**EXL5, Protein EXORDIUM-like 5, Arabidopsis thaliana**

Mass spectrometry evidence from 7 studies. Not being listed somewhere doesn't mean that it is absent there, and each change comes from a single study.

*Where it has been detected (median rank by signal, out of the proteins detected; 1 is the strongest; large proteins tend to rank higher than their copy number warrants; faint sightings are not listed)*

leaf trichomes: #590 of 940 (1 study)
leaf: #2100 of 4300 (1 study)
seed: #3000 of 7800 (1 study)
whole plant: #4500 of 10000 (1 study)

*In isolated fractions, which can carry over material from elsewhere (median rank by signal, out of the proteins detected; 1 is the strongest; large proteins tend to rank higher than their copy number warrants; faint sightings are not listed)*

seed, polysomes: #1500 of 6400 (1 study)

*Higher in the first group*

apoplastic cell wall-associated proteins extracted with CaCl2 from rosettes of Arabidopsis thaliana accession Col-0 | cold acclimation vs non-acclimated | 7.8x (n=4)

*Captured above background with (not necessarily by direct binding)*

AtGRP7 RNA-bait pull-downs from nuclear protein extract of Arabidopsis thaliana seedlings vs empty-bead pull-downs from nuclear protein extract of Arabidopsis thaliana seedlings | AtGRP7 RNA bait pull-down vs empty beads | 4.2x (n=4)